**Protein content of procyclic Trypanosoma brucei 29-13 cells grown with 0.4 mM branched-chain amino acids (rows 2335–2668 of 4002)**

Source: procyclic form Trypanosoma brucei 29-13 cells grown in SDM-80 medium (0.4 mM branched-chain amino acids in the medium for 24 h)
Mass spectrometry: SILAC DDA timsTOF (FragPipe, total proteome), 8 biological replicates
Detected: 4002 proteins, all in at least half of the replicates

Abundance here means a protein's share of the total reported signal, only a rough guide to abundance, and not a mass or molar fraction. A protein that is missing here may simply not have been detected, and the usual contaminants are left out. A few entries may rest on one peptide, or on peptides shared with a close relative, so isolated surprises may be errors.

Tb927.10.13450; 38 ppm
Tb927.6.4600; 38 ppm
Tb927.10.10400; 38 ppm
Tb927.4.1590; 38 ppm
Tb927.8.7990; 38 ppm
Tb927.2.1820; 38 ppm
Tb927.9.15240; 38 ppm
Tb927.4.630; 38 ppm
Tb927.7.3930; 38 ppm, seen in 7 of 8
Tb927.4.4300; 38 ppm
Tb927.11.13060; 38 ppm
Tb927.5.2590; 38 ppm
Tb927.8.8120; 38 ppm
Tb927.11.1680; 38 ppm
Tb927.10.5430; 37 ppm
Tb927.4.400; 37 ppm
Tb927.11.17040; 37 ppm
Tb927.10.15790; 37 ppm
TTC29 (Tetratricopeptide repeat protein 29); 37 ppm
Tb927.10.12130; 37 ppm
Tb11.v5.0185; 37 ppm
Tb927.4.1950; 37 ppm
Tb927.4.2710; 37 ppm
Tb927.2.3720; 37 ppm
Tb927.11.7940; 37 ppm
Tb927.6.4760; 37 ppm
Tb927.9.9580; 37 ppm
Tb927.10.12030; 37 ppm
Tb927.11.15840; 37 ppm
Tb927.10.1320; 37 ppm
H2F1 (REH2-associated factor 1); 37 ppm
Tb927.3.2130; 37 ppm
Tb927.11.13970; 37 ppm
Tb927.11.320; 37 ppm
Tb927.7.3830; 37 ppm
Tb927.10.3760; 37 ppm, seen in 7 of 8
Tb927.11.13860; 37 ppm, seen in 7 of 8
Tb11.0530; 37 ppm
Tb927.5.3550; 37 ppm
Tb927.3.5350; 37 ppm
Tb927.2.3160; 37 ppm
Tb927.3.610 (N-acetyltransferase complex ARD1 subunit, putative); 37 ppm, seen in 7 of 8
Tb927.9.13610; 36 ppm
TB927.1.3820 (V-type proton ATPase subunit F); 36 ppm
Tb927.8.2040; 36 ppm
Tb927.4.4630; 36 ppm, seen in 7 of 8
Tb11.v5.0384; 36 ppm, seen in 7 of 8
Tb927.7.5190; 36 ppm
Tb927.9.12780; 36 ppm
Tb927.8.5230; 36 ppm
Tb927.8.4880; 36 ppm
Tb927.11.1480; 36 ppm
Tb927.10.3590; 36 ppm
Tb927.2.3990; 36 ppm
Tb927.5.1930; 36 ppm, seen in 6 of 8
Tb927.10.3350; 36 ppm
Tb927.10.1340; 36 ppm
Tb927.9.1700; 36 ppm
Tb927.2.1170; 36 ppm
Tb927.10.3120; 36 ppm
Tb927.10.5790; 36 ppm
Tb927.8.870; 36 ppm
Tb11.v5.0295; 36 ppm
Tb927.9.5650; 36 ppm
Tb11.02.5105 (Uncharacterized protein); 36 ppm
Tb927.3.1760; 36 ppm
Tb927.10.8920; 36 ppm
Tb927.11.10370; 35 ppm
Tb927.11.8260; 35 ppm
Tb927.5.840; 35 ppm
Tb927.10.13100; 35 ppm
Tb927.10.6360; 35 ppm
Tb927.10.4950; 35 ppm
Tb927.6.2260; 35 ppm, seen in 7 of 8
Tb927.9.10710; 35 ppm
Tb927.3.2830; 35 ppm
TB927.1.2120 (Calpain, putative cysteine peptidase, Clan CA, family C2, putative); 35 ppm
Tb927.10.7750; 35 ppm, seen in 7 of 8
Tb927.5.3920; 35 ppm
Tb927.11.16420; 35 ppm
Tb927.6.2220; 35 ppm
Tb927.11.9450; 35 ppm, seen in 6 of 8
Tb927.11.230; 35 ppm
Tb927.10.7350; 35 ppm
Tb927.5.1670; 35 ppm
Tb927.3.1740; 35 ppm
Tb927.9.7540; 35 ppm
Tb927.11.290; 35 ppm
Tb927.6.1560; 35 ppm
Tb927.10.14310; 35 ppm
Tb927.4.2020; 35 ppm
Tb927.10.15490; 35 ppm
Tb927.4.620; 35 ppm
Tb927.11.1290; 35 ppm
Tb927.11.3790; 34 ppm
Tb927.11.9280; 34 ppm
Tb927.8.6480 (CAF17 C-terminal domain-containing protein); 34 ppm
Tb927.3.3390; 34 ppm
SIR2rp1 (NAD-dependent protein deacetylase SIR2rp1); 34 ppm
Tb927.3.3550; 34 ppm, seen in 5 of 8
Tb927.11.360; 34 ppm
Tb927.7.4310; 34 ppm
Tb927.11.580; 34 ppm
Tb927.11.3260; 34 ppm
Tb927.7.1290; 34 ppm
Tb927.2.4050; 34 ppm
Tb927.11.12670; 34 ppm, seen in 7 of 8
Tb927.4.4550; 34 ppm
Tb927.2.3620; 34 ppm
Tb927.8.6290; 34 ppm
Tb927.9.6250; 34 ppm
Tb927.8.1770; 34 ppm
Tb927.6.1580; 34 ppm
Tb927.3.1560; 34 ppm
Tb927.11.480; 34 ppm
Tb927.7.6280; 34 ppm
Tb927.6.4780; 34 ppm
Tb11.v5.0218; 34 ppm
Tb927.2.5280; 34 ppm
Tb927.7.3180; 34 ppm
Tb927.11.7190; 34 ppm, seen in 7 of 8
Tb927.11.2190; 33 ppm
Tb11.v5.0158; 33 ppm
Tb927.8.6900; 33 ppm
Tb927.11.3480; 33 ppm
Tb927.11.15675; 33 ppm
Tb927.11.7540; 33 ppm
Tb927.6.2370; 33 ppm
Tb927.10.2270; 33 ppm
Tb927.8.3470; 33 ppm
Tb927.9.7260; 33 ppm
Tb927.10.820; 33 ppm
Tb927.11.7490; 33 ppm, seen in 5 of 8
Tb927.9.2075; 33 ppm, seen in 7 of 8
Tb927.9.14120; 33 ppm
Tb927.10.6840; 33 ppm
Tb927.11.7260; 33 ppm
Tb927.11.1400; 33 ppm, seen in 7 of 8
Tb927.10.10630; 33 ppm
Tb05.5K5.100 (Uncharacterized protein); 33 ppm
Tb927.2.2770; 33 ppm
Tb927.10.1810; 33 ppm
Tb927.5.4150; 33 ppm
Tb927.11.15460; 33 ppm
Tb927.9.6880; 33 ppm
Tb927.11.5860; 33 ppm
Tb927.10.11800; 33 ppm, seen in 7 of 8
Tb927.11.11620; 33 ppm, seen in 4 of 8
Tb927.9.5380; 33 ppm
Tb927.10.14090; 32 ppm
Tb927.11.13010; 32 ppm, seen in 7 of 8
Tb927.8.3710; 32 ppm
Tb927.11.3320; 32 ppm, seen in 7 of 8
TB927.1.840 (Transmembrane protein); 32 ppm
Tb927.3.3680; 32 ppm
Tb927.10.8640; 32 ppm
Tb927.9.14420; 32 ppm
Tb927.5.1690; 32 ppm
Tb927.10.3510; 32 ppm
Tb927.11.1110; 32 ppm, seen in 7 of 8
Tb927.6.2600; 32 ppm
Tb927.4.2470; 32 ppm
Tb927.5.570; 32 ppm
Tb927.9.8680; 32 ppm
Tb927.5.3360; 32 ppm
Tb927.10.8870; 32 ppm
Tb927.3.5070; 32 ppm, seen in 7 of 8
Tb927.9.8180; 32 ppm
Tb927.11.15830; 32 ppm
Tb927.8.550; 32 ppm, seen in 4 of 8
Tb927.4.2840; 32 ppm
Tb927.10.12180; 32 ppm
Tb927.11.14890; 32 ppm
Tb927.11.8080; 32 ppm, seen in 6 of 8
Tb927.3.2010; 32 ppm
Tb927.7.2110; 32 ppm
Tb927.11.2100; 32 ppm
Tb927.11.10750; 32 ppm
Tb927.11.2140; 31 ppm
Tb927.10.5870; 31 ppm
Tb11.v5.0257; 31 ppm
Tb927.11.11740; 31 ppm
Tb927.11.10040; 31 ppm
Tb927.6.1830; 31 ppm
Tb927.4.1280; 31 ppm
Tb927.9.11300; 31 ppm, seen in 7 of 8
Tb927.11.10900; 31 ppm
Tb927.11.12110; 31 ppm
Tb927.10.11610; 31 ppm
Tb927.2.1850; 31 ppm
Tb927.10.7880; 31 ppm
Tb927.6.3310; 31 ppm
Tb927.8.5740; 31 ppm
Tb927.5.1080; 31 ppm
Tb927.10.15830; 31 ppm
Tb927.10.12000; 31 ppm
Tb927.2.1720; 31 ppm
Tb927.8.6050; 31 ppm
Tb927.11.1970; 31 ppm, seen in 7 of 8
Tb927.10.4100; 31 ppm
Tb927.5.460; 31 ppm, seen in 7 of 8
Tb927.2.5930; 31 ppm
Tb927.6.3280; 31 ppm
Tb927.7.680; 31 ppm
Tb11.v5.0291; 31 ppm
Tb927.3.950; 31 ppm, seen in 7 of 8
Tb927.9.15090; 31 ppm
Tb927.9.6620; 31 ppm
Tb927.8.5530; 31 ppm
Tb927.11.1630; 31 ppm
Tb927.2.4445; 31 ppm
Tb927.9.2670; 30 ppm
Tb927.10.6650; 30 ppm
Tb927.9.11250; 30 ppm
Tb927.10.2930; 30 ppm
Tb927.11.15700; 30 ppm, seen in 6 of 8
TAX-1 (Protein TAX-1); 30 ppm
Tb927.10.2510; 30 ppm
Tb927.10.310; 30 ppm, seen in 7 of 8
Tb927.11.9150; 30 ppm
Tb927.7.3160; 30 ppm
Tb927.8.4270; 30 ppm
Tb927.10.7710; 30 ppm, seen in 7 of 8
Tb927.11.9760; 30 ppm
Tb927.8.1910; 30 ppm, seen in 7 of 8
Tb927.8.680 (Uncharacterized protein Tb927.8.680, mitochondrial); 30 ppm, seen in 7 of 8
Tb927.8.3100; 30 ppm
Tb927.10.7960; 30 ppm
Tb927.11.2660; 30 ppm, seen in 7 of 8
Tb927.11.5780; 30 ppm
Tb927.10.13040; 30 ppm
Tb927.7.5960; 30 ppm, seen in 6 of 8
Tb927.6.4080; 30 ppm
Tb927.7.800; 30 ppm, seen in 6 of 8
Tb927.10.15870; 30 ppm
Tb927.9.6350; 30 ppm
Tb927.9.11560; 30 ppm
Tb927.7.2720; 30 ppm
PRMT7 (Protein arginine N-methyltransferase 7); 30 ppm
Tb927.7.2380; 30 ppm
Tb927.7.1530; 30 ppm
Tb927.4.730; 30 ppm
Tb927.8.1490; 30 ppm
Tb927.3.3110; 30 ppm, seen in 6 of 8
Tb927.11.9970; 30 ppm, seen in 7 of 8
Tb927.7.1140; 30 ppm, seen in 6 of 8
Tb927.10.2010; 30 ppm
Tb927.11.6810; 30 ppm, seen in 7 of 8
Tb927.10.6550; 30 ppm
Tb927.11.15550; 30 ppm
Tb927.8.3820; 30 ppm
Tb927.10.13740; 29 ppm
Tb927.10.6690; 29 ppm
Tb927.9.12750; 29 ppm
Tb927.9.10440; 29 ppm, seen in 7 of 8
Tb927.10.4740; 29 ppm
Tb927.11.11780; 29 ppm
Tb927.9.8520; 29 ppm, seen in 7 of 8
Tb927.11.16890; 29 ppm
Tb927.7.4150; 29 ppm, seen in 7 of 8
Tb927.4.5130; 29 ppm
Tb927.5.2580; 29 ppm
Tb927.10.2910; 29 ppm
Tb927.11.1770; 29 ppm
TB927.1.4180 (Leucine-rich repeat protein (LRRP)); 29 ppm
Tb927.3.1710; 29 ppm
Tb927.9.3370; 29 ppm
Tb927.3.4380; 29 ppm, seen in 7 of 8
Tb927.3.3830; 29 ppm
Tb927.11.9570; 29 ppm
Tb927.11.9360; 29 ppm
Tb927.8.5030; 29 ppm
Tb927.11.9940; 29 ppm
Tb927.4.1340; 29 ppm
Tb927.10.6610; 29 ppm
Tb927.10.14360; 29 ppm
Tb927.9.10630; 29 ppm
Tb927.7.5540; 29 ppm
Tb927.10.2750; 29 ppm, seen in 7 of 8
Tb927.10.2950; 29 ppm
Tb927.4.4060; 28 ppm
Tb927.10.1900; 28 ppm
Tb927.11.1700; 28 ppm
Tb927.10.12970; 28 ppm
Tb927.8.8040; 28 ppm, seen in 7 of 8
Tb927.9.6360; 28 ppm
Tb927.3.1020; 28 ppm, seen in 5 of 8
Tb927.11.9510; 28 ppm
Tb927.9.12100; 28 ppm
Tb927.4.840; 28 ppm
Tb927.4.3690; 28 ppm
Tb927.7.290; 28 ppm
Tb927.11.3690; 28 ppm
Tb927.7.2260; 28 ppm, seen in 5 of 8
Tb927.10.9990; 28 ppm
Tb927.4.640; 28 ppm
Tb927.9.10550; 28 ppm
Tb927.7.5530; 28 ppm
Tb927.8.1880; 28 ppm, seen in 7 of 8
Tb927.11.16600; 28 ppm
Tb927.7.900; 28 ppm, seen in 4 of 8
Tb927.2.3480; 28 ppm
Tb11.v5.0188; 28 ppm
Tb927.11.9120; 28 ppm, seen in 7 of 8
Tb927.8.5860; 28 ppm
Tb927.11.5590; 28 ppm, seen in 7 of 8
Tb927.5.1760; 28 ppm
Tb927.11.11570; 28 ppm
Tb927.6.3530; 28 ppm
Tb927.11.6920; 28 ppm
Tb927.11.12600; 27 ppm, seen in 7 of 8
Tb11.v5.0626; 27 ppm, seen in 7 of 8
Tb927.9.13225; 27 ppm
Tb927.5.2650; 27 ppm
Tb927.8.7090; 27 ppm, seen in 7 of 8
Tb927.11.11720; 27 ppm
Tb927.7.4620; 27 ppm
Tb927.8.5960; 27 ppm
Tb927.10.790; 27 ppm
Tb927.5.1580; 27 ppm
Tb927.8.5020; 27 ppm
Tb927.10.9660; 27 ppm
Tb927.4.2410; 27 ppm
Tb927.5.2990; 27 ppm
Tb927.7.5320; 27 ppm, seen in 7 of 8
Tb927.8.3270; 27 ppm, seen in 5 of 8
Tb927.11.10220; 27 ppm
Tb927.9.8190; 27 ppm
Tb927.11.9850; 27 ppm
Tb927.11.15590; 27 ppm
Tb927.11.2790; 27 ppm, seen in 6 of 8
Tb927.4.3070; 27 ppm, seen in 6 of 8
Tb927.9.11140; 27 ppm
Tb927.9.14050; 27 ppm